Dnaja4 DnaJ (Hsp40) homolog, subfamily A, member 4, Rattus norvegicus [Q4QR73]

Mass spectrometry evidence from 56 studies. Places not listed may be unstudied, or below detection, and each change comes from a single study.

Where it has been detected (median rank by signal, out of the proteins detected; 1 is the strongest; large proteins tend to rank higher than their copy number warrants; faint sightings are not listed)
* spermatids  no. 180 of 4200 (1 study)
* spermatocytes  no. 360 of 4300 (1 study)
* left atrium  no. 740 of 5600 (1 study)
* left ventricle  no. 730 of 5400 (1 study)
* right ventricle  no. 720 of 5300 (1 study)
* right atrium  no. 770 of 5700 (1 study)
* neurointermediate lobe of pituitary  no. 920 of 7400 (2 studies, 860 to 990)
* heart  no. 800 of 4300 (8 studies, middle half 630 to 1100)
* heart left ventricle  no. 700 of 3300 (4 studies, 350 to 980)
* testis  no. 990 of 4400 (2 studies, 690 to 1300)
* bronchoalveolar lavage fluid  no. 500 of 1100 (1 study)
* Sertoli cells  no. 1200 of 4400 (1 study)
* medial prefrontal cortex  no. 1300 of 4500 (1 study)
* plantaris muscle  no. 700 of 1100 (1 study)
* skeletal muscle  no. 1200 of 3400 (1 study)
* trigeminal ganglion  no. 1600 of 4800 (1 study)
* cultured neuronal cells  no. 1900 of 6300 (1 study)
* lung  no. 2200 of 7600 (2 studies, 1900 to 2500)
* hippocampus  no. 1800 of 4600 (8 studies, middle half 1500 to 1900)
* cardiomyocytes  no. 1700 of 4200 (2 studies, 1500 to 1900)
* medial amygdala  no. 1800 of 4500 (1 study)
* NR8383 cells  no. 2200 of 6000 (1 study)
* nucleus accumbens  no. 2200 of 5900 (2 studies, 1700 to 2700)
* frontal cortex  no. 2200 of 5800 (2 studies, 1600 to 2900)
* INS-1E cells  no. 3100 of 10000 (1 study)
* spinal cord  no. 2500 of 6700 (2 studies)
* neocortex  no. 1800 of 3300 (1 study)
* kidney  no. 2800 of 7300 (3 studies, 2600 to 3200)
* brain  no. 2100 of 3900 (3 studies, 2100 to 2500)
* primitive heart tube  no. 2900 of 7100 (1 study)
* PC12 cells  no. 2100 of 3600 (1 study)
* cerebellar white matter  no. 2800 of 4900 (1 study)
* liver  no. 3200 of 5900 (2 studies, 2100 to 4400)
* kidney tubules  no. 3300 of 5900 (1 study)
* cerebral cortex  no. 2700 of 3900 (1 study)
* INS-1 cells  no. 3100 of 5000 (1 study)
* cerebellum molecular layer  no. 3400 of 5100 (1 study)
* submandibular gland  no. 3300 of 4700 (1 study)
* heart primordium  no. 4100 of 7200 (1 study)

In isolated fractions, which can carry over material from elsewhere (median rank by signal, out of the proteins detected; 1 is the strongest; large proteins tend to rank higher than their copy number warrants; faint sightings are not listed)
* frontal cortex, synaptosomes  no. 1500 of 6700 (1 study)
* INS-1E cells, cytoplasm  no. 1700 of 6800 (1 study)

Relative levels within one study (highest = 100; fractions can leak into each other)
* testis 100, skeletal muscle 41, lung 17, kidney 15
* fractions of INS-1E cells: cytoplasm 100, whole 39, nucleus 28, membranes 12

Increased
* angiotumoroid (tumor cells plus microvascular fragments) vs microvascular fragment spheroid [angiotumoroids of primary rat breast tumor cells co-cultured with adipose-derived microvascular fragments in low-attachment culture vs spheroids of rat adipose-derived microvascular fragments grown in low-attachment culture]: quantified only in Angiotumoroid (n=4)
* 7-day myotubes vs undifferentiated myoblasts [membrane-enriched fraction of rat L6 myoblast cell line differentiated into myotubes]: 1.8x (n=3)

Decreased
* Tbx18 transduction vs GFP transduction [neonatal rat ventricular myocytes in culture]: 1.6x (n=5)

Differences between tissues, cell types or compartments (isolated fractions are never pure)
* synaptic vesicle fraction vs synaptosome fraction [Rattus norvegicus brain]: 5.3x lower (n=3)
* cardiac fibroblasts vs cardiomyocytes [Rattus norvegicus]: 2.1x lower (n=3)
* cytoplasm vs total lysate [Rattus norvegicus INS-1E cells]: 1.8x higher (n=3)
* membrane fraction vs total lysate [Rattus norvegicus INS-1E cells]: 4.1x lower (n=3)
* nucleus vs total lysate [Rattus norvegicus INS-1E cells]: 1.5x lower (n=3)
* leg muscle vs kidney [Rattus norvegicus]: 3x higher (n=4)
* testis vs kidney [Rattus norvegicus]: 6.8x higher (n=4)